**ROHU_035706 – von Willebrand factor A domain-containing 7-like protein in Labeo rohita**

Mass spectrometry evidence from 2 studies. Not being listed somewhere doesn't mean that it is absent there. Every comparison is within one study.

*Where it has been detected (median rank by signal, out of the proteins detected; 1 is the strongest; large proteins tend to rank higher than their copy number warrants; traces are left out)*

kidney (Labeo rohita with Edwardsiella tarda) [#230 of 660 (1 study)]
kidney [#350 of 820 (1 study)]
intestine [#650 of 2000 (1 study)]